# Protein abundance in whole brain of wild-type mice [1-362 of 3990]

Whole brains from wild-type mice were digested and analysed by label-free mass spectrometry without enrichment. They served as controls for mice lacking PARK7 (DJ-1), a gene whose loss causes early-onset Parkinson's disease.

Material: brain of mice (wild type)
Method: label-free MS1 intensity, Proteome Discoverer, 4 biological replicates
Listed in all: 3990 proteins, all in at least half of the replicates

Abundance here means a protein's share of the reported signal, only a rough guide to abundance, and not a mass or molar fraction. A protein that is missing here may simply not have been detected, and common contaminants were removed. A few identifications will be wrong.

1. Actb – Actin, cytoplasmic 1 [P60710] | 42000 ppm
2. Tuba1a – Tubulin alpha-1A chain [P68369] | 34000 ppm
3. Atp1a3 – Sodium/potassium-transporting ATPase subunit alpha-3 [Q6PIC6] | 27000 ppm
4. Tubb2a – Tubulin beta-2A chain [Q7TMM9] | 22000 ppm
5. Sptan1 – Spectrin alpha chain, non-erythrocytic 1 [P16546] | 18000 ppm
6. Mbp – Myelin basic protein [P04370] | 17000 ppm
7. Ckb – Creatine kinase B-type [Q04447] | 16000 ppm
8. Dpysl2 – Dihydropyrimidinase-related protein 2 [O08553] | 14000 ppm
9. Hbb-b1 – Hemoglobin subunit beta-1 [P02088] | 14000 ppm
10. Atp5f1b – ATP synthase F(1) complex catalytic subunit beta, mitochondrial [P56480] | 12000 ppm
11. Gapdh – Glyceraldehyde-3-phosphate dehydrogenase [P16858] | 10000 ppm
12. Cnp – 2',3'-cyclic-nucleotide 3'-phosphodiesterase [P16330] | 9800 ppm
13. Hba – Hemoglobin subunit alpha [P01942] | 9400 ppm
14. Atp5f1a – ATP synthase F(1) complex subunit alpha, mitochondrial [Q03265] | 9300 ppm
15. Calm3 – Calmodulin [P62204] | 9200 ppm
16. Pkm – Pyruvate kinase PKM [P52480] | 8900 ppm
17. Aldoa – Fructose-bisphosphate aldolase A [P05064] | 8100 ppm
18. Plp1 – Myelin proteolipid protein [P60202] | 7900 ppm
19. Sptbn1 – Spectrin beta chain, non-erythrocytic 1 [Q62261] | 7800 ppm
20. Hspa8 – Heat shock cognate 71 kDa protein [P63017] | 7700 ppm
21. Cltc – Clathrin heavy chain 1 [Q68FD5] | 7600 ppm
22. Eno1 – Alpha-enolase [P17182] | 7500 ppm
23. Nefm – Neurofilament medium polypeptide [P08553] | 7100 ppm
24. Ywhaz – 14-3-3 protein zeta/delta [P63101] | 7000 ppm
25. Stxbp1 – Syntaxin-binding protein 1 [O08599] | 6800 ppm
26. Aco2 – Aconitate hydratase, mitochondrial [Q99KI0] | 6600 ppm
27. Tubb4b – Tubulin beta-4B chain [P68372] | 6100 ppm
28. Mif – Macrophage migration inhibitory factor [P34884] | 6000 ppm
29. Hsp90ab1 – Heat shock protein HSP 90-beta [P11499] | 5700 ppm
30. Ywhae – 14-3-3 protein epsilon [P62259] | 5600 ppm
31. Slc1a2 – Excitatory amino acid transporter 2 [P43006] | 5000 ppm
32. Mdh2 – Malate dehydrogenase, mitochondrial [P08249] | 4900 ppm
33. Ppia – Peptidyl-prolyl cis-trans isomerase A [P17742] | 4800 ppm
34. Basp1 – Brain acid soluble protein 1 [Q91XV3] | 4400 ppm
35. Stx1b – Syntaxin-1B [P61264] | 4300 ppm
36. Gnao1 – Guanine nucleotide-binding protein G(o) subunit alpha [P18872] | 4300 ppm
37. Slc25a4 – ADP/ATP translocase 1 [P48962] | 4200 ppm
38. Camk2a – Calcium/calmodulin-dependent protein kinase type II subunit alpha [P11798] | 4200 ppm
39. Atp1a2 – Sodium/potassium-transporting ATPase subunit alpha-2 [Q6PIE5] | 4100 ppm
40. Pgk1 – Phosphoglycerate kinase 1 [P09411] | 4100 ppm
41. Nsf – Vesicle-fusing ATPase [P46460] | 3800 ppm
42. Dync1h1 – Cytoplasmic dynein 1 heavy chain 1 [Q9JHU4] | 3800 ppm
43. Syn1 – Synapsin-1 [O88935] | 3700 ppm
44. Dnm1 – Dynamin-1 [P39053] | 3700 ppm
45. Alb – Albumin [P07724] | 3700 ppm
46. Map2 – Microtubule-associated protein 2 [P20357] | 3700 ppm
47. Eno2 – Gamma-enolase [P17183] | 3600 ppm
48. Atp1b1 – Sodium/potassium-transporting ATPase subunit beta-1 [P14094] | 3500 ppm
49. Map4 – Microtubule-associated protein 4 [P27546] | 3400 ppm
50. Prdx5 – Peroxiredoxin-5, mitochondrial [P99029] | 3200 ppm
51. Cfl1 – Cofilin-1 [P18760] | 3200 ppm
52. Ktn1 – Kinectin [Q61595] | 3200 ppm
53. Aldoc – Fructose-bisphosphate aldolase C [P05063] | 3100 ppm
54. H4c1 – Histone H4 [P62806] | 3100 ppm
55. Snap25 – Synaptosomal-associated protein 25 [P60879] | 3000 ppm
56. Tuba4a – Tubulin alpha-4A chain [P68368] | 2900 ppm
57. Nefl – Neurofilament light polypeptide [P08551] | 2900 ppm
58. Ldhb – L-lactate dehydrogenase B chain [P16125] | 2800 ppm
59. Atp1a1 – Sodium/potassium-transporting ATPase subunit alpha-1 [Q8VDN2] | 2800 ppm
60. Atp2b2 – Plasma membrane calcium-transporting ATPase 2 [Q9R0K7] | 2800 ppm
61. Hk1 – Hexokinase-1 [P17710] | 2800 ppm
62. Ncam1 – Neural cell adhesion molecule 1 [P13595] | 2700 ppm
63. Map1a – Microtubule-associated protein 1A [Q9QYR6] | 2600 ppm
64. Mdh1 – Malate dehydrogenase, cytoplasmic [P14152] | 2600 ppm
65. Uchl1 – Ubiquitin carboxyl-terminal hydrolase isozyme L1 [Q9R0P9] | 2600 ppm
66. Glul – Glutamine synthetase [P15105] | 2600 ppm
67. Hspd1 – 60 kDa heat shock protein, mitochondrial [P63038] | 2500 ppm
68. H2bc3 – Histone H2B type 1-B [Q64475] | 2500 ppm
69. Ywhag – 14-3-3 protein gamma [P61982] | 2500 ppm
70. Hsp90aa1 – Heat shock protein HSP 90-alpha [P07901] | 2400 ppm
71. Ppp1ca – Serine/threonine-protein phosphatase PP1-alpha catalytic subunit [P62137] | 2400 ppm
72. Atp6v1a – V-type proton ATPase catalytic subunit A [P50516] | 2300 ppm
73. Gdi1 – Rab GDP dissociation inhibitor alpha [P50396] | 2300 ppm
74. Ldha – L-lactate dehydrogenase A chain [P06151] | 2300 ppm
75. Tpi1 – Triosephosphate isomerase [P17751] | 2300 ppm
76. Cse1l – Exportin-2 [Q9ERK4] | 2200 ppm
77. Gpm6a – Neuronal membrane glycoprotein M6-a [P35802] | 2200 ppm
78. Got2 – Aspartate aminotransferase, mitochondrial [P05202] | 2200 ppm
79. Ap2b1 – AP-2 complex subunit beta [Q9DBG3] | 2100 ppm
80. Ina – Alpha-internexin [P46660] | 2100 ppm
81. Myh10 – Myosin-10 [Q61879] | 2000 ppm
82. Atp6v1b2 – V-type proton ATPase subunit B, brain isoform [P62814] | 2000 ppm
83. Ank2 – Ankyrin-2 [Q8C8R3] | 2000 ppm
84. Glud1 – Glutamate dehydrogenase 1, mitochondrial [P26443] | 2000 ppm
85. Vsnl1 – Visinin-like protein 1 [P62761] | 2000 ppm
86. Rab3a – Ras-related protein Rab-3A [P63011] | 1900 ppm
87. Vdac1 – Non-selective voltage-gated ion channel VDAC1 [Q60932] | 1900 ppm
88. Cs – Citrate synthase, mitochondrial [Q9CZU6] | 1900 ppm
89. Gnb1 – Guanine nucleotide-binding protein G(I)/G(S)/G(T) subunit beta-1 [P62874] | 1900 ppm
90. Syn2 – Synapsin-2 [Q64332] | 1900 ppm
91. Map1b – Microtubule-associated protein 1B [P14873] | 1900 ppm
92. Pebp1 – Phosphatidylethanolamine-binding protein 1 [P70296] | 1900 ppm
93. Rps27a – Ubiquitin-ribosomal protein eS31 fusion protein [P62983] | 1900 ppm
94. H3c2 – Histone H3.2 [P84228] | 1900 ppm
95. Ywhah – 14-3-3 protein eta [P68510] | 1800 ppm
96. Snca – Alpha-synuclein [O55042] | 1800 ppm
97. Atp2a2 – Sarcoplasmic/endoplasmic reticulum calcium ATPase 2 [O55143] | 1700 ppm
98. Plec – Plectin [Q9QXS1] | 1700 ppm
99. Arf3 – ADP-ribosylation factor 3 [P61205] | 1700 ppm
100. Vcp – Transitional endoplasmic reticulum ATPase [Q01853] | 1700 ppm
101. Uqcrc1 – Cytochrome b-c1 complex subunit 1, mitochondrial [Q9CZ13] | 1700 ppm
102. Ppp3ca – Protein phosphatase 3 catalytic subunit alpha [P63328] | 1700 ppm
103. Tubb3 – Tubulin beta-3 chain [Q9ERD7] | 1600 ppm
104. Slc1a3 – Excitatory amino acid transporter 1 [P56564] | 1600 ppm
105. Got1 – Aspartate aminotransferase, cytoplasmic [P05201] | 1600 ppm
106. Tubb4a – Tubulin beta-4A chain [Q9D6F9] | 1600 ppm
107. Uba1 – Ubiquitin-like modifier-activating enzyme 1 [Q02053] | 1600 ppm
108. Ywhab – 14-3-3 protein beta/alpha [Q9CQV8] | 1600 ppm
109. Arhgdia – Rho GDP-dissociation inhibitor 1 [Q99PT1] | 1500 ppm
110. Asrgl1 – Isoaspartyl peptidase/L-asparaginase [Q8C0M9] | 1500 ppm
111. Uqcrc2 – Cytochrome b-c1 complex subunit 2, mitochondrial [Q9DB77] | 1500 ppm
112. Gpi – Glucose-6-phosphate isomerase [P06745] | 1500 ppm
113. Ywhaq – 14-3-3 protein theta [P68254] | 1500 ppm
114. Crmp1 – Dihydropyrimidinase-related protein 1 [P97427] | 1500 ppm
115. Vamp2 – Vesicle-associated membrane protein 2 [P63044] | 1500 ppm
116. Map6 – Microtubule-associated protein 6 [Q7TSJ2] | 1500 ppm
117. Atp2b1 – Plasma membrane calcium-transporting ATPase 1 [G5E829] | 1500 ppm
118. Pgam1 – Phosphoglycerate mutase 1 [Q9DBJ1] | 1500 ppm
119. Cisd1 – CDGSH iron-sulfur domain-containing protein 1 [Q91WS0] | 1400 ppm
120. Immt – MICOS complex subunit Mic60 [Q8CAQ8] | 1400 ppm
121. Abat – 4-aminobutyrate aminotransferase, mitochondrial [P61922] | 1400 ppm
122. Tmsb4x – Thymosin beta-4 [P20065] | 1400 ppm
123. Atp6v0a1 – V-type proton ATPase 116 kDa subunit a 1 [Q9Z1G4] | 1300 ppm
124. Ppp2r1a – Serine/threonine-protein phosphatase 2A 65 kDa regulatory subunit A alpha isoform [Q76MZ3] | 1300 ppm
125. Sod1 – Superoxide dismutase [Cu-Zn] [P08228] | 1300 ppm
126. Gstm1 – Glutathione S-transferase Mu 1 [P10649] | 1300 ppm
127. Syt1 – Synaptotagmin-1 [P46096] | 1300 ppm
128. Tpm3 – Tropomyosin alpha-3 chain [P21107] | 1300 ppm
129. Pdhb – Pyruvate dehydrogenase E1 component subunit beta, mitochondrial [Q9D051] | 1300 ppm
130. Nefh – Neurofilament heavy polypeptide [P19246] | 1300 ppm
131. Epb41l3 – Band 4.1-like protein 3 [Q9WV92] | 1300 ppm
132. Hmgb1 – High mobility group protein B1 [P63158] | 1300 ppm
133. Idh3a – Isocitrate dehydrogenase [NAD] subunit alpha, mitochondrial [Q9D6R2] | 1300 ppm
134. Cntn1 – Contactin-1 [P12960] | 1300 ppm
135. Bsn – Protein bassoon [O88737] | 1300 ppm
136. Actn1 – Alpha-actinin-1 [Q7TPR4] | 1300 ppm
137. Eef1a1 – Elongation factor 1-alpha 1 [P10126] | 1300 ppm
138. Sucla2 – Succinate--CoA ligase [ADP-forming] subunit beta, mitochondrial [Q9Z2I9] | 1200 ppm
139. Mapt – Microtubule-associated protein tau [P10637] | 1200 ppm
140. Lamtor3 – Ragulator complex protein LAMTOR3 [O88653] | 1200 ppm
141. Napb – Beta-soluble NSF attachment protein [P28663] | 1200 ppm
142. Magi2 – Membrane-associated guanylate kinase, WW and PDZ domain-containing protein 2 [Q9WVQ1] | 1200 ppm
143. Capzb – F-actin-capping protein subunit beta [P47757] | 1200 ppm
144. Pygb – Glycogen phosphorylase, brain form [Q8CI94] | 1200 ppm
145. Ckmt1 – Creatine kinase U-type, mitochondrial [P30275] | 1200 ppm
146. Stx1a – Syntaxin-1A [O35526] | 1200 ppm
147. Slc25a5 – ADP/ATP translocase 2 [P51881] | 1100 ppm
148. Ndufs1 – NADH-ubiquinone oxidoreductase 75 kDa subunit, mitochondrial [Q91VD9] | 1100 ppm
149. Opa1 – Dynamin-like GTPase OPA1, mitochondrial [P58281] | 1100 ppm
150. Ndrg2 – Protein NDRG2 [Q9QYG0] | 1100 ppm
151. Slc25a12 – Electrogenic aspartate/glutamate antiporter SLC25A12, mitochondrial [Q8BH59] | 1100 ppm
152. Tubb5 – Tubulin beta-5 chain [P99024] | 1100 ppm
153. Ap2a1 – AP-2 complex subunit alpha-1 [P17426] | 1100 ppm
154. Rps3a – Small ribosomal subunit protein eS1 [P97351] | 1100 ppm
155. H1-3 – Histone H1.3 [P43277] | 1100 ppm
156. Pdha1 – Pyruvate dehydrogenase E1 component subunit alpha, somatic form, mitochondrial [P35486] | 1100 ppm
157. Thy1 – Thy-1 membrane glycoprotein [P01831] | 1100 ppm
158. Atp6v1e1 – V-type proton ATPase subunit E 1 [P50518] | 1100 ppm
159. Tufm – Elongation factor Tu, mitochondrial [Q8BFR5] | 1100 ppm
160. Bdh1 – D-beta-hydroxybutyrate dehydrogenase, mitochondrial [Q80XN0] | 1100 ppm
161. Tkt – Transketolase [P40142] | 1100 ppm
162. Anxa6 – Annexin A6 [P14824] | 1100 ppm
163. Pfkm – ATP-dependent 6-phosphofructokinase, muscle type [P47857] | 1100 ppm
164. Vps50 – Syndetin [Q8CI71] | 1100 ppm
165. Marcks – Myristoylated alanine-rich C-kinase substrate [P26645] | 1000 ppm
166. Atp6v1h – V-type proton ATPase subunit H [Q8BVE3] | 1000 ppm
167. Hspa5 – Endoplasmic reticulum chaperone BiP [P20029] | 1000 ppm
168. Prdx6 – Peroxiredoxin-6 [O08709] | 1000 ppm
169. Hmgb2 – High mobility group protein B2 [P30681] | 1000 ppm
170. Ca2 – Carbonic anhydrase 2 [P00920] | 1000 ppm
171. Itpr1 – Inositol 1,4,5-trisphosphate-gated calcium channel ITPR1 [P11881] | 990 ppm
172. Calr – Calreticulin [P14211] | 990 ppm
173. Ppp3r1 – Calcineurin subunit B type 1 [Q63810] | 980 ppm
174. Hspa4 – Heat shock 70 kDa protein 4 [Q61316] | 960 ppm
175. Sirt2 – NAD-dependent protein deacetylase sirtuin-2 [Q8VDQ8] | 960 ppm
176. Pacsin1 – Protein kinase C and casein kinase substrate in neurons protein 1 [Q61644] | 960 ppm
177. Gpd2 – Glycerol-3-phosphate dehydrogenase, mitochondrial [Q64521] | 960 ppm
178. Atp1b2 – Sodium/potassium-transporting ATPase subunit beta-2 [P14231] | 950 ppm
179. Hnrnpa2b1 – Heterogeneous nuclear ribonucleoproteins A2/B1 [O88569] | 930 ppm
180. Sncb – Beta-synuclein [Q91ZZ3] | 930 ppm
181. Snap91 – Clathrin coat assembly protein AP180 [Q61548] | 930 ppm
182. Dpysl3 – Dihydropyrimidinase-related protein 3 [Q62188] | 920 ppm
183. Sh3gl2 – Endophilin-A1 [Q62420] | 920 ppm
184. Cox5a – Cytochrome c oxidase subunit 5A, mitochondrial [P12787] | 910 ppm
185. Myo5a – Unconventional myosin-Va [Q99104] | 900 ppm
186. Macf1 – Microtubule-actin cross-linking factor 1, isoforms 1/2/3/4 [Q9QXZ0] | 900 ppm
187. Mog – Myelin-oligodendrocyte glycoprotein [Q61885] | 900 ppm
188. Eef2 – Elongation factor 2 [P58252] | 900 ppm
189. Septin5 – Septin-5 [Q9Z2Q6] | 900 ppm
190. Rtn3 – Reticulon-3 [Q9ES97] | 900 ppm
191. Ogdh – 2-oxoglutarate dehydrogenase complex component E1 [Q60597] | 890 ppm
192. Cox4i1 – Cytochrome c oxidase subunit 4 isoform 1, mitochondrial [P19783] | 880 ppm
193. Synj1 – Synaptojanin-1 [Q8CHC4] | 880 ppm
194. Septin7 – Septin-7 [O55131] | 880 ppm
195. Pvalb – Parvalbumin alpha [P32848] | 880 ppm
196. Dbi – Acyl-CoA-binding protein [P31786] | 870 ppm
197. Gnb2 – Guanine nucleotide-binding protein G(I)/G(S)/G(T) subunit beta-2 [P62880] | 860 ppm
198. Gfap – Glial fibrillary acidic protein [P03995] | 860 ppm
199. Sdha – Succinate dehydrogenase [ubiquinone] flavoprotein subunit, mitochondrial [Q8K2B3] | 860 ppm
200. Atp5pd – ATP synthase peripheral stalk subunit d, mitochondrial [Q9DCX2] | 860 ppm
201. Cadps – Calcium-dependent secretion activator 1 [Q80TJ1] | 860 ppm
202. Mapk1 – Mitogen-activated protein kinase 1 [P63085] | 850 ppm
203. Prdx1 – Peroxiredoxin-1 [P35700] | 850 ppm
204. Hnrnpk – Heterogeneous nuclear ribonucleoprotein K [P61979] | 840 ppm
205. Tnr – Tenascin-R [Q8BYI9] | 830 ppm
206. Atp5pb – ATP synthase peripheral stalk subunit b, mitochondrial [Q9CQQ7] | 830 ppm
207. Dpysl5 – Dihydropyrimidinase-related protein 5 [Q9EQF6] | 830 ppm
208. Atp5f1c – ATP synthase F(1) complex subunit gamma, mitochondrial [Q91VR2] | 820 ppm
209. Rtn4 – Reticulon-4 [Q99P72] | 810 ppm
210. Calb2 – Calretinin [Q08331] | 810 ppm
211. Dnm1l – Dynamin-1-like protein [Q8K1M6] | 800 ppm
212. Stip1 – Stress-induced-phosphoprotein 1 [Q60864] | 800 ppm
213. Ahcyl1 – S-adenosylhomocysteine hydrolase-like protein 1 [Q80SW1] | 790 ppm
214. Gap43 – Neuromodulin [P06837] | 790 ppm
215. Clip2 – CAP-Gly domain-containing linker protein 2 [Q9Z0H8] | 790 ppm
216. Oxct1 – Succinyl-CoA:3-ketoacid coenzyme A transferase 1, mitochondrial [Q9D0K2] | 770 ppm
217. Cap1 – Adenylyl cyclase-associated protein 1 [P40124] | 770 ppm
218. Camk2b – Calcium/calmodulin-dependent protein kinase type II subunit beta [P28652] | 770 ppm
219. Tppp – Tubulin polymerization-promoting protein [Q7TQD2] | 760 ppm
220. Idh3g – Isocitrate dehydrogenase [NAD] subunit gamma 1, mitochondrial [P70404] | 760 ppm
221. Nme1 – Nucleoside diphosphate kinase A [P15532] | 750 ppm
222. Hnrnpa3 – Heterogeneous nuclear ribonucleoprotein A3 [Q8BG05] | 750 ppm
223. Mtco2 – Cytochrome c oxidase subunit 2 [P00405] | 750 ppm
224. Atp5f1d – ATP synthase F(1) complex subunit delta, mitochondrial [Q9D3D9] | 750 ppm
225. Vim – Vimentin [P20152] | 740 ppm
226. Hspa9 – Stress-70 protein, mitochondrial [P38647] | 740 ppm
227. Lamp1 – Lysosome-associated membrane glycoprotein 1 [P11438] | 740 ppm
228. Prdx2 – Peroxiredoxin-2 [Q61171] | 730 ppm
229. Septin11 – Septin-11 [Q8C1B7] | 720 ppm
230. Calb1 – Calbindin [P12658] | 720 ppm
231. Cand1 – Cullin-associated NEDD8-dissociated protein 1 [Q6ZQ38] | 720 ppm
232. Uqcrfs1 – Cytochrome b-c1 complex subunit Rieske, mitochondrial [Q9CR68] | 710 ppm
233. Ncdn – Neurochondrin [Q9Z0E0] | 710 ppm
234. Ap2a2 – AP-2 complex subunit alpha-2 [P17427] | 710 ppm
235. Slc25a3 – Solute carrier family 25 member 3 [Q8VEM8] | 710 ppm
236. Dynll2 – Dynein light chain 2, cytoplasmic [Q9D0M5] | 710 ppm
237. Fh – Fumarate hydratase, mitochondrial [P97807] | 710 ppm
238. Sv2a – Synaptic vesicle glycoprotein 2A [Q9JIS5] | 710 ppm
239. Pdia3 – Protein disulfide-isomerase A3 [P27773] | 700 ppm
240. Atp6v1c1 – V-type proton ATPase subunit C 1 [Q9Z1G3] | 700 ppm
241. Aars1 – Alanine--tRNA ligase, cytoplasmic [Q8BGQ7] | 700 ppm
242. H2ac20 – Histone H2A type 2-C [Q64523] | 700 ppm
243. Fasn – Fatty acid synthase [P19096] | 690 ppm
244. Atad3a – ATPase family AAA domain-containing protein 3A [Q925I1] | 680 ppm
245. Prkcg – Protein kinase C gamma type [P63318] | 680 ppm
246. Slc4a4 – Electrogenic sodium bicarbonate cotransporter 1 [O88343] | 680 ppm
247. Acot7 – Cytosolic acyl coenzyme A thioester hydrolase [Q91V12] | 680 ppm
248. Acat1 – Acetyl-CoA acetyltransferase, mitochondrial [Q8QZT1] | 670 ppm
249. Add1 – Alpha-adducin [Q9QYC0] | 670 ppm
250. Hspa12a – Heat shock 70 kDa protein 12A [Q8K0U4] | 670 ppm
251. Rab12 – Ras-related protein Rab-12 [P35283] | 660 ppm
252. Slc12a5 – Solute carrier family 12 member 5 [Q91V14] | 660 ppm
253. Amph – Amphiphysin [Q7TQF7] | 660 ppm
254. Rtn1 – Reticulon-1 [Q8K0T0] | 660 ppm
255. Uqcrh – Cytochrome b-c1 complex subunit 6, mitochondrial [P99028] | 650 ppm
256. Dlat – Dihydrolipoyllysine-residue acetyltransferase component of pyruvate dehydrogenase complex, mitochondrial [Q8BMF4] | 650 ppm
257. Canx – Calnexin [P35564] | 650 ppm
258. Gdi2 – Rab GDP dissociation inhibitor beta [Q61598] | 640 ppm
259. Gja1 – Gap junction alpha-1 protein [P23242] | 640 ppm
260. Cct2 – T-complex protein 1 subunit beta [P80314] | 640 ppm
261. Aak1 – AP2-associated protein kinase 1 [Q3UHJ0] | 630 ppm
262. Atp5po – ATP synthase peripheral stalk subunit OSCP, mitochondrial [Q9DB20] | 630 ppm
263. Pura – Transcriptional activator protein Pur-alpha [P42669] | 620 ppm
264. Ap2m1 – AP-2 complex subunit mu [P84091] | 620 ppm
265. Add2 – Beta-adducin [Q9QYB8] | 620 ppm
266. Cyc1 – Cytochrome c1, heme protein, mitochondrial [Q9D0M3] | 610 ppm
267. Sod2 – Superoxide dismutase [Mn], mitochondrial [P09671] | 610 ppm
268. Ckap5 – Cytoskeleton-associated protein 5 [A2AGT5] | 610 ppm
269. Plcb1 – 1-phosphatidylinositol 4,5-bisphosphate phosphodiesterase beta-1 [Q9Z1B3] | 610 ppm
270. Vdac2 – Non-selective voltage-gated ion channel VDAC2 [Q60930] | 610 ppm
271. Dld – Dihydrolipoyl dehydrogenase, mitochondrial [O08749] | 610 ppm
272. Nptn – Neuroplastin [P97300] | 600 ppm
273. Hspa4l – Heat shock 70 kDa protein 4L [P48722] | 590 ppm
274. Prkcb – Protein kinase C beta type [P68404] | 590 ppm
275. Camkv – CaM kinase-like vesicle-associated protein [Q3UHL1] | 590 ppm
276. Aldh2 – Aldehyde dehydrogenase, mitochondrial [P47738] | 590 ppm
277. Fkbp1a – Peptidyl-prolyl cis-trans isomerase FKBP1A [P26883] | 580 ppm
278. Ctnna2 – Catenin alpha-2 [Q61301] | 580 ppm
279. Sf3b1 – Splicing factor 3B subunit 1 [Q99NB9] | 580 ppm
280. Dlg4 – Disks large homolog 4 [Q62108] | 580 ppm
281. Bin1 – Myc box-dependent-interacting protein 1 [O08539] | 580 ppm
282. Nfasc – Neurofascin [Q810U3] | 580 ppm
283. Rab6a – Ras-related protein Rab-6A [P35279] | 570 ppm
284. Dmxl2 – DmX-like protein 2 [Q8BPN8] | 570 ppm
285. Dpysl4 – Dihydropyrimidinase-related protein 4 [O35098] | 570 ppm
286. Atp6v1d – V-type proton ATPase subunit D [P57746] | 570 ppm
287. Gda – Guanine deaminase [Q9R111] | 570 ppm
288. Cct5 – T-complex protein 1 subunit epsilon [P80316] | 560 ppm
289. Wdr1 – WD repeat-containing protein 1 [O88342] | 560 ppm
290. Ube2v1 – Ubiquitin-conjugating enzyme E2 variant 1 [Q9CZY3] | 560 ppm
291. Slc3a2 – Amino acid transporter heavy chain SLC3A2 [P10852] | 550 ppm
292. Rab1a – Ras-related protein Rab-1A [P62821] | 550 ppm
293. Atl1 – Atlastin-1 [Q8BH66] | 550 ppm
294. Ddah1 – N(G),N(G)-dimethylarginine dimethylaminohydrolase 1 [Q9CWS0] | 550 ppm
295. Dhrs1 – Dehydrogenase/reductase SDR family member 1 [Q99L04] | 550 ppm
296. Dbn1 – Drebrin [Q9QXS6] | 550 ppm
297. Pfkp – ATP-dependent 6-phosphofructokinase, platelet type [Q9WUA3] | 550 ppm
298. Pcp4 – Calmodulin regulator protein PCP4 [P63054] | 550 ppm
299. Palm – Paralemmin-1 [Q9Z0P4] | 540 ppm
300. Apoo – MICOS complex subunit Mic26 [Q9DCZ4] | 540 ppm
301. Scrn1 – Secernin-1 [Q9CZC8] | 540 ppm
302. Phb1 – Prohibitin 1 [P67778] | 530 ppm
303. Syp – Synaptophysin [Q62277] | 530 ppm
304. Ndufv1 – NADH dehydrogenase [ubiquinone] flavoprotein 1, mitochondrial [Q91YT0] | 530 ppm
305. Atp6v0d1 – V-type proton ATPase subunit d 1 [P51863] | 530 ppm
306. Usp5 – Ubiquitin carboxyl-terminal hydrolase 5 [P56399] | 530 ppm
307. Sfpq – Splicing factor, proline- and glutamine-rich [Q8VIJ6] | 530 ppm
308. Cox5b – Cytochrome c oxidase subunit 5B, mitochondrial [P19536] | 520 ppm
309. Dnajc5 – DnaJ homolog subfamily C member 5 [P60904] | 520 ppm
310. Cct6a – T-complex protein 1 subunit zeta [P80317] | 520 ppm
311. Gls – Glutaminase kidney isoform, mitochondrial [D3Z7P3] | 520 ppm
312. Capza2 – F-actin-capping protein subunit alpha-2 [P47754] | 520 ppm
313. Hsp90b1 – Endoplasmin [P08113] | 520 ppm
314. Cct8 – T-complex protein 1 subunit theta [P42932] | 520 ppm
315. Mag – Myelin-associated glycoprotein [P20917] | 510 ppm
316. Epb41l1 – Band 4.1-like protein 1 [Q9Z2H5] | 510 ppm
317. Igsf8 – Immunoglobulin superfamily member 8 [Q8R366] | 510 ppm
318. Atp5me – ATP synthase F(0) complex subunit e, mitochondrial [Q06185] | 510 ppm
319. Hnrnpl – Heterogeneous nuclear ribonucleoprotein L [Q8R081] | 510 ppm
320. Pgm1 – Phosphoglucomutase-1 [Q9D0F9] | 510 ppm
321. Oxr1 – Oxidation resistance protein 1 [Q4KMM3] | 510 ppm
322. Cox7a2 – Cytochrome c oxidase subunit 7A2, mitochondrial [P48771] | 510 ppm
323. Eprs1 – Bifunctional glutamate/proline--tRNA ligase [Q8CGC7] | 510 ppm
324. Septin3 – Neuronal-specific septin-3 [Q9Z1S5] | 500 ppm
325. Npepps – Puromycin-sensitive aminopeptidase [Q11011] | 490 ppm
326. Atp5pf – ATP synthase peripheral stalk subunit F6, mitochondrial [P97450] | 490 ppm
327. Stmn1 – Stathmin [P54227] | 490 ppm
328. Syngap1 – Ras/Rap GTPase-activating protein SynGAP [F6SEU4] | 490 ppm
329. Arpc2 – Actin-related protein 2/3 complex subunit 2 [Q9CVB6] | 490 ppm
330. H1-4 – Histone H1.4 [P43274] | 490 ppm
331. Actg1 – Actin, cytoplasmic 2 [P63260] | 480 ppm
332. Septin8 – Septin-8 [Q8CHH9] | 480 ppm
333. Samm50 – Sorting and assembly machinery component 50 homolog [Q8BGH2] | 480 ppm
334. Cct3 – T-complex protein 1 subunit gamma [P80318] | 480 ppm
335. Myh9 – Myosin-9 [Q8VDD5] | 480 ppm
336. Hsph1 – Heat shock protein 105 kDa [Q61699] | 480 ppm
337. Slc17a7 – Vesicular glutamate transporter 1 [Q3TXX4] | 480 ppm
338. Psap – Prosaposin [Q61207] | 480 ppm
339. Ndufs2 – NADH dehydrogenase [ubiquinone] iron-sulfur protein 2, mitochondrial [Q91WD5] | 480 ppm
340. Diras1 – GTP-binding protein Di-Ras1 [Q91Z61] | 470 ppm
341. Qdpr – Dihydropteridine reductase [Q8BVI4] | 460 ppm
342. Actn4 – Alpha-actinin-4 [P57780] | 460 ppm
343. Dctn1 – Dynactin subunit 1 [O08788] | 460 ppm
344. Bcan – Brevican core protein [Q61361] | 460 ppm
345. Tomm70 – Mitochondrial import receptor subunit TOM70 [Q9CZW5] | 460 ppm
346. Phf24 – PHD finger protein 24 [Q80TL4] | 450 ppm
347. Mars1 – Methionine--tRNA ligase, cytoplasmic [Q68FL6] | 450 ppm
348. Rplp2 – Large ribosomal subunit protein P2 [P99027] | 450 ppm
349. Pdxk – Pyridoxal kinase [Q8K183] | 450 ppm
350. Cplx2 – Complexin-2 [P84086] | 450 ppm
351. Anxa5 – Annexin A5 [P48036] | 450 ppm
352. Sirpa – Tyrosine-protein phosphatase non-receptor type substrate 1 [P97797] | 450 ppm
353. Clpb – Mitochondrial disaggregase [Q60649] | 440 ppm
354. Vps35 – Vacuolar protein sorting-associated protein 35 [Q9EQH3] | 440 ppm
355. Phgdh – D-3-phosphoglycerate dehydrogenase [Q61753] | 440 ppm
356. Cd81 – CD81 antigen [P35762] | 440 ppm
357. Letm1 – Mitochondrial proton/calcium exchanger protein [Q9Z2I0] | 440 ppm
358. Tcp1 – T-complex protein 1 subunit alpha [P11983] | 430 ppm
359. Ndufv2 – NADH dehydrogenase [ubiquinone] flavoprotein 2, mitochondrial [Q9D6J6] | 430 ppm
360. Slc25a22 – Mitochondrial glutamate carrier 1 [Q9D6M3] | 430 ppm
361. Hpcal4 – Hippocalcin-like protein 4 [Q8BGZ1] | 430 ppm
362. Slc8a2 – Sodium/calcium exchanger 2 [Q8K596] | 430 ppm

Cytoskeletal proteins, the neuronal sodium pump subunit Atp1a3, brain creatine kinase and myelin proteins (Mbp, Plp1, Cnp) rank near the top, as expected for brain. Haemoglobin chains and albumin come from blood retained in the tissue.